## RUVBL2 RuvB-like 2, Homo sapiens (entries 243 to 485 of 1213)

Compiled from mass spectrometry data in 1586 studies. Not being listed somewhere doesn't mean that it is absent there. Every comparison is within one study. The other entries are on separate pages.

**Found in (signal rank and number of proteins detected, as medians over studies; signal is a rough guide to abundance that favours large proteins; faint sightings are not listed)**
  LPS141 cells; #420 of 6600 (1 study)
  451Lu cells; #320 of 4000 (1 study)
  NCI-H1568 cells; #430 of 7200 (1 study)
  CD34+ bone marrow cells; #330 of 4100 (1 study)
  T47D cells; #340 of 4300 (8 studies, middle half 290 to 440)
  ML-2 cells; #390 of 5800 (1 study)
  ES-2 cells; #360 of 4800 (1 study)
  neuroepithelial stem cells; #290 of 3200 (1 study)
  OCI-AML5 cells; #400 of 5900 (1 study)
  skeletal muscle organoids; #160 of 920 (1 study)
  T2 cells; #360 of 4700 (1 study)
  skin tumor; #420 of 6500 (1 study)
  BT-549 cells; #400 of 5900 (4 studies, 220 to 540)
  HCA2 fibroblasts; #230 of 2000 (1 study)
  NCI-H1975 cells; #390 of 5500 (2 studies, 250 to 530)
  RS4;11 cells; #400 of 5800 (1 study)
  A549 cells; #410 of 6200 (33 studies, middle half 310 to 550)
  NB1 cells; #480 of 8300 (2 studies, 400 to 560)
  fibroblasts (Homo sapiens with human cytomegalovirus); #430 of 6600 (1 study)
  KMS-34 cells; #360 of 4700 (1 study)
  DU145 cells; #410 of 6200 (2 studies, 400 to 430)
  PL-21 cells; #400 of 5700 (1 study)
  KM12SM cells; #430 of 6700 (1 study)
  pluripotent stem cells; #400 of 5600 (1 study)
  olfactory neuroepithelial cells; #290 of 2900 (1 study)
  HLE-B3 cells; #360 of 4600 (1 study)
  DLD-1 cells; #330 of 3800 (9 studies, middle half 290 to 370)
  kidney tubules; #380 of 5000 (1 study)
  peripheral blood AML blasts; #400 of 5500 (1 study)
  NLF cells; #320 of 3600 (1 study)
  MFM223 and MDA-MB-231 cells; #450 of 6900 (1 study)
  naive pluripotent stem cells; #350 of 4300 (1 study)
  iPSC-derived cortical neurons; #400 of 5500 (2 studies, 280 to 510)
  PEER cells; #310 of 3400 (1 study)
  H1688 cells; #250 of 2200 (1 study)
  ReN-derived astrocytes; #260 of 2300 (1 study)
  Caco-2 cells (Homo sapiens with Severe acute respiratory syndrome coronavirus 2); #390 of 5100 (4 studies, 200 to 480)
  glioma stem cells; #460 of 7000 (3 studies, 410 to 610)
  HFFF-TERT fibroblasts (Homo sapiens with Human betaherpesvirus 5); #460 of 7000 (2 studies, 400 to 510)
  NCI-H2030 cells; #410 of 5600 (2 studies, 310 to 510)
  pericytes (Homo sapiens with Severe acute respiratory syndrome coronavirus 2); #440 of 6500 (1 study)
  GAMG cells; #460 of 7000 (2 studies, 360 to 560)
  iPSC-derived neurons; #450 of 6800 (6 studies, 280 to 700)
  placenta barrier model; #460 of 7000 (1 study)
  MM.1S cells; #420 of 5600 (8 studies, middle half 330 to 520)
  mobilized peripheral blood CD34+ cells; #500 of 8300 (1 study)
  HCCLM3 cells; #420 of 5800 (1 study)
  lung adenocarcinoma cells; #420 of 5600 (3 studies, 290 to 570)
  MM6 cells; #430 of 5900 (1 study)
  OVSAHO cells; #390 of 5000 (1 study)
  SK-MEL-2 cells; #450 of 6600 (1 study)
  myospheres; #280 of 2500 (1 study)
  MEG-01 cells; #480 of 7300 (2 studies, 360 to 590)
  N/TERT-1 keratinocytes; #470 of 6900 (1 study)
  patient-derived glioblastoma cells; #360 of 4100 (1 study)
  lymphoblastoid cells; #340 of 3600 (2 studies, 300 to 380)
  UT-7 cells; #430 of 5900 (1 study)
  iPSC-derived neuronal cells; #500 of 7600 (1 study)
  D283 Med cells; #560 of 9600 (1 study)
  cerebral organoids; #420 of 5400 (9 studies, middle half 320 to 440)
  KM12C cells; #470 of 6800 (1 study)
  LN-229 cells; #310 of 2900 (1 study)
  kidney tubular epithelial cells; #550 of 9200 (1 study)
  Hep3B2.1-7 cells; #470 of 6600 (1 study)
  gastric cancer cell lines; #500 of 7500 (1 study)
  RPMI-8226 cells; #400 of 4900 (3 studies, 370 to 630)
  HK-2 cells (Homo sapiens with Severe acute respiratory syndrome coronavirus 2); #380 of 4300 (1 study)
  OMM2.3 cells; #330 of 3300 (1 study)
  SF188 cells; #300 of 2800 (1 study)
  cholangiocytes; #500 of 7500 (1 study)
  testis; #360 of 3900 (2 studies, 170 to 550)
  hTERT RPE-1 cells; #490 of 7100 (3 studies, 310 to 620)
  DKFZ-BT66 cells; #440 of 5700 (1 study)
  HFFF-TERT fibroblasts; #480 of 6900 (2 studies, 460 to 510)
  HFFF-TERT fibroblasts (Homo sapiens with Vaccinia virus); #490 of 6900 (2 studies, 460 to 520)
  ovarian carcinoma; #390 of 4400 (1 study)
  ChiPS4 cells; #360 of 3900 (1 study)
  HPNE cells; #420 of 4900 (1 study)
  iPS cells; #340 of 3400 (5 studies, 280 to 350)
  NCH82 cells; #300 of 2600 (1 study)
  semen; #250 of 1800 (1 study)
  MOLM-13 cells; #410 of 4800 (4 studies, 190 to 500)
  mammary epithelial and breast cancer cell lines; #390 of 4300 (1 study)
  SD-1 cells; #450 of 5700 (1 study)
  NB4 cells; #420 of 4900 (2 studies, 390 to 440)
  Panc 10.05 cells; #440 of 5500 (1 study)
  EOL-1 cells; #460 of 5900 (1 study)
  CA1 region of hippocampus; #440 of 5300 (1 study)
  C-28/I2 cells; #370 of 3800 (1 study)
  HUVEC; #460 of 6000 (7 studies, 290 to 690)
  SK-N-BE(2)-C cells; #410 of 4700 (1 study)
  hematopoietic stem cells; #350 of 3500 (1 study)
  1411H cells; #270 of 2100 (1 study)
  SW1710 cells; #300 of 2500 (1 study)
  WPMY-1 cells; #330 of 3100 (1 study)
  H441 cells; #530 of 7600 (3 studies, 500 to 720)
  HSB-2 cells; #350 of 3300 (1 study)
  Mono-Mac-6 cells; #470 of 6000 (1 study)
  patient-derived tumoroids; #500 of 6600 (1 study)
  THP-1 cells (Homo sapiens with Semliki Forest virus); #430 of 4900 (1 study)
  PL45 cells; #300 of 2500 (1 study)
  UPMM3 cells; #350 of 3200 (1 study)
  limbal epithelial stem cells; #390 of 4100 (1 study)
  KG-1a cells; #470 of 6000 (1 study)
  143B cells; #410 of 4500 (1 study)
  MOLT-16 cells; #360 of 3400 (1 study)
  THP-1 cells; #410 of 4400 (20 studies, middle half 290 to 550)
  U251 cells; #460 of 5400 (3 studies, 220 to 470)
  Huh7 cells; #500 of 6500 (14 studies, middle half 460 to 630)
  Jurkat cells; #460 of 5600 (19 studies, middle half 330 to 580)
  UPMM2 cells; #340 of 3000 (1 study)
  OVCAR-8 cells; #480 of 6000 (3 studies, 450 to 770)
  THP-1 macrophages (Homo sapiens with Vaccinia virus); #530 of 7200 (1 study)
  triple-negative breast cancer cells; #300 of 2300 (1 study)
  UPMD2 cells; #350 of 3200 (1 study)
  NT2-D1 cells; #440 of 4800 (1 study)
  JHOC-5 cells; #520 of 6900 (2 studies, 440 to 610)
  SUIT-2 cells; #300 of 2300 (2 studies, 280 to 330)
  MCF7 cells; #410 of 4100 (38 studies, middle half 280 to 520)
  iPSC-derived midbrain progenitor cells; #520 of 6700 (1 study)
  leukemic stem/progenitor cells; #560 of 7800 (1 study)
  ovarian tumor; #550 of 7300 (3 studies, 360 to 1100)
  SeAx cells; #380 of 3500 (1 study)
  WaGa cells (Homo sapiens with Merkel cell polyomavirus); #420 of 4200 (1 study)
  low-grade serous ovarian carcinoma cell lines; #480 of 5500 (1 study)
  mesenchymal stem cells; #450 of 4800 (4 studies, 220 to 790)
  LNCaP cells; #460 of 5000 (8 studies, middle half 410 to 520)
  memory T cells; #480 of 5500 (1 study)
  HCC38 cells; #200 of 960 (1 study)
  ERα-CALUX cells; #450 of 4700 (1 study)
  VCaP cells; #520 of 6300 (2 studies, 360 to 680)
  LS174T cells; #450 of 4700 (2 studies, 360 to 540)
  RPTEC/TERT1 cells; #380 of 3300 (2 studies, 330 to 430)
  MKL-1 cells (Homo sapiens with Merkel cell polyomavirus); #410 of 3900 (1 study)
  OV81.2 cells; #560 of 7200 (1 study)
  HPAC cells; #330 of 2400 (3 studies, 300 to 490)
  LOUCY cells; #400 of 3600 (1 study)
  neural progenitor cells; #420 of 4000 (6 studies, 320 to 800)
  U2OS cells; #460 of 4800 (20 studies, middle half 370 to 530)
  T-ALL cells; #460 of 4800 (2 studies, 240 to 680)
  Caco-2 cells; #450 of 4500 (7 studies, 280 to 1700)
  iPSC-derived cardiomyocyte differentiation culture; #440 of 4400 (1 study)
  enteroids; #530 of 6300 (1 study)
  BEAS-2B cells; #340 of 2500 (3 studies, 320 to 410)
  OVCAR-3 cells; #580 of 7300 (3 studies, 400 to 780)
  MDA-MB-415 cells; #430 of 4000 (1 study)
  fibroblasts; #510 of 5700 (6 studies, 330 to 1000)
  SNU-423 cells; #550 of 6600 (1 study)
  dermal lymphatic endothelial cells; #460 of 4600 (1 study)
  SUP-T1 cells; #350 of 2700 (2 studies, 300 to 410)
  MCF10A cells; #400 of 3400 (11 studies, middle half 260 to 540)
  H4 cells; #490 of 5100 (1 study)
  HPDE cells; #340 of 2500 (1 study)
  OCI-AML3 cells; #450 of 4300 (3 studies, 230 to 610)
  Huh1 cells; #520 of 5900 (2 studies, 510 to 530)
  iris; #360 of 2800 (1 study)
  iPSC-derived midbrain dopaminergic neurons; #570 of 6800 (2 studies, 410 to 720)
  MRC-5 cells (Homo sapiens with Simian adenovirus Y25 with Severe acute respiratory syndrome coronavirus 2); #530 of 5900 (1 study)
  medial ganglionic eminence; #190 of 760 (1 study)
  PLB-985 cells; #530 of 5900 (1 study)
  endothelial cells; #360 of 2700 (2 studies, 280 to 430)
  Huh7 xenograft tumor (Homo sapiens with Mus musculus); #460 of 4400 (1 study)
  WM239A cells; #590 of 7200 (1 study)
  U-87 MG cells; #500 of 5200 (4 studies, 450 to 610)
  LM3 cells; #510 of 5300 (1 study)
  astrocytes; #440 of 4000 (3 studies, 220 to 730)
  BT-474 cells; #540 of 5800 (4 studies, 310 to 610)
  thymus; #390 of 3100 (1 study)
  NT2 cells; #550 of 6100 (2 studies, 510 to 590)
  MDA-MB-231 cells; #450 of 4100 (40 studies, middle half 340 to 570)
  bone marrow mesenchymal stem cells; #450 of 4000 (3 studies, 140 to 1000)
  H460 cells; #490 of 4800 (2 studies, 440 to 530)
  Patu-T cells; #370 of 2800 (1 study)
  HCC1937 cells; #450 of 4100 (1 study)
  dorsal subventricular zone; #200 of 770 (1 study)
  brain endothelial cells; #650 of 8500 (1 study)
  CFPAC-1 cells; #330 of 2200 (2 studies, 260 to 400)
  reticulocytes; #240 of 1200 (1 study)
  HUVEC-CS cells; #550 of 5900 (1 study)
  cultured breast cell line; #600 of 6900 (1 study)
  JSQ-3 cells; #410 of 3300 (1 study)
  cerebellar cortex; #200 of 790 (1 study)
  fibroblasts (Homo sapiens with Murine respirovirus); #620 of 7300 (1 study)
  CD8+ CAR-T cells; #580 of 6400 (1 study)
  blastocyst; #550 of 5800 (1 study)
  EGI-1 cells; #550 of 5800 (1 study)
  RH36 cells; #470 of 4300 (1 study)
  iPSC-derived astrocytes; #600 of 6800 (4 studies, 370 to 680)
  mesangial cells; #600 of 6800 (1 study)
  H1792 cells; #390 of 2900 (1 study)
  iPSC-derived myoblasts; #550 of 5700 (1 study)
  hepatic stellate cells; #580 of 6400 (1 study)
  AMO-1 cells; #460 of 3900 (2 studies, 340 to 570)
  HepG2 cells; #560 of 5800 (21 studies, middle half 510 to 590)
  midbrain organoids; #480 of 4400 (2 studies, 290 to 670)
  CD4+ T cells; #530 of 5200 (4 studies, 360 to 600)
  iPSC-derived endothelial cells; #600 of 6700 (1 study)
  glioblastoma stem cells; #400 of 2900 (2 studies, 390 to 410)
  RC-K8 cells; #650 of 7800 (1 study)
  HCC827 cells; #490 of 4500 (2 studies, 160 to 830)
  IGROV1 cells; #530 of 5200 (1 study)
  anterior lens capsule; #550 of 5500 (1 study)
  endothelial colony forming cells; #680 of 8300 (1 study)
  naive T cells; #550 of 5400 (1 study)
  PeTa cells; #460 of 3700 (1 study)
  HepAD38 cells; #500 of 4400 (1 study)
  BT40 cells; #520 of 4600 (1 study)
  KURAMOCHI cells; #540 of 5100 (1 study)
  SK-N-BE(2) cells (Homo sapiens with Human alphaherpesvirus 3); #570 of 5600 (1 study)
  AC16 cells; #610 of 6500 (2 studies, 560 to 670)
  colorectal adenoma; #550 of 5200 (2 studies, 460 to 640)
  NCI-H292 cells; #340 of 2000 (1 study)
  HPAF-II cells; #400 of 2700 (3 studies, 290 to 400)
  glioblastoma; #460 of 3600 (7 studies, 310 to 1100)
  lateral ganglionic eminence; #220 of 770 (1 study)
  BPH1 cells; #310 of 1600 (1 study)
  SKM-1 cells; #600 of 6000 (1 study)
  stem cell-derived cardiomyocyte aggregates; #490 of 4000 (1 study)
  CHP-212 cells; #340 of 1900 (1 study)
  T cells; #480 of 3700 (7 studies, 180 to 830)
  ARPE-19 cells; #640 of 6600 (2 studies, 470 to 810)
  MO3.13 cells; #340 of 1800 (4 studies, 260 to 840)
  HD-MB03 cells; #520 of 4300 (2 studies, 510 to 530)
  cerebellar white matter; #240 of 890 (1 study)
  dental pulp stem cells; #520 of 4400 (1 study)
  colon organoids; #460 of 3300 (3 studies, 360 to 560)
  MUTZ-3 cells; #520 of 4200 (1 study)
  trophectoderm stem cells; #440 of 3000 (1 study)
  HSMM-C3 cells; #520 of 4100 (1 study)
  stem cell-derived islets; #550 of 4700 (1 study)
  epithelium overlying fibroblastic foci; #400 of 2500 (1 study)
  craniopharyngioma; #480 of 3600 (1 study)
  HK-2 cells; #550 of 4600 (2 studies, 230 to 880)
  MNT-1 cells; #620 of 5800 (2 studies, 520 to 710)
  brain organoids (Homo sapiens with Oropouche virus); #590 of 5200 (1 study)
  HaCaT cells; #390 of 2300 (10 studies, middle half 310 to 480)
  pleura; #610 of 5500 (1 study)
  ECRF24 cells; #470 of 3300 (1 study)
  cortical neurons; #380 of 2200 (1 study)
  AsPC-1 cells; #520 of 4000 (3 studies, 460 to 630)
  HFFF-TERT fibroblasts (Homo sapiens with human cytomegalovirus); #620 of 5800 (1 study)
  umbilical cord blood; #380 of 2200 (1 study)
  prefrontal cortex; #760 of 8500 (1 study)